Title: Vibrio parahaemolyticus pyrC dihydroorotase [NZ_MQUE01000020.1_prot_WP_005480191.1_23]

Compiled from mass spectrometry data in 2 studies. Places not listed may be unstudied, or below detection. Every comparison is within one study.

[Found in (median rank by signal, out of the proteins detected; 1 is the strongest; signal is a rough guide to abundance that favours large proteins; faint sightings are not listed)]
- cultured cells  #520 of 2200 (1 study)
- biofilm  #550 of 1600 (1 study)

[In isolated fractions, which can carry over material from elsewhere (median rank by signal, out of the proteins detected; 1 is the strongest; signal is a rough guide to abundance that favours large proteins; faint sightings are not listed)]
- cultured cells, culture medium  #330 of 1200 (1 study)